zig-12 (Ig-like domain-containing protein) in Caenorhabditis elegans [Q21465]

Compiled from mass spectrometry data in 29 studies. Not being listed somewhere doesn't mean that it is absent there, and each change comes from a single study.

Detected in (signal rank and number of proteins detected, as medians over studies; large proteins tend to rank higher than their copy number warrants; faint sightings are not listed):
  dauer larva; #130 of 3100 (1 study)
  larva; #280 of 3300 (1 study)
  whole organism; #500 of 4500 (5 studies, 320 to 950)
  whole body; #440 of 3300 (8 studies, middle half 300 to 650)
  whole animal; #570 of 4700 (4 studies, 430 to 870)
  whole worm; #330 of 1400 (1 study)
  L4 larva; #450 of 1700 (1 study)
  adult worm; #520 of 2100 (1 study)
  young adult; #680 of 3000 (4 studies, 520 to 810)
  gonad; #1200 of 2500 (1 study)

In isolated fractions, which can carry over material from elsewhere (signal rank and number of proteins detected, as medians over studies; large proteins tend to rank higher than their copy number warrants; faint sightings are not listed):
  whole-animal lysate, soluble fraction; #130 of 4000 (1 study)

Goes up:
  UV-B (60 mJ/cm2, 6 h) vs mock treatment, in whole L1 larvae of Caenorhabditis elegans (wild type N2): 1.5-fold (n=5)

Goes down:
  L3 larvae (exiting dauer) vs dauer larvae, in whole daf-2(e1370) mutant Caenorhabditis elegans larvae: 2.1-fold (n=3)
  day 6 vs day 0, wild type, in insoluble protein aggregates from Caenorhabditis elegans: 2.1-fold (n=3)

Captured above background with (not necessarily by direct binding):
  anti-Lys48-linked polyubiquitin IP vs anti-FLAG control IP, in immunoprecipitates from wild-type Caenorhabditis elegans at day 5 of adulthood: quantified only in K48 polyUb IP (n=3)
  UV-crosslinked vs non-crosslinked oligo(dT) capture, wild type, in oligo(dT) pull-downs from young adult wild-type Caenorhabditis elegans worms: quantified only in WT crosslinked (n=2)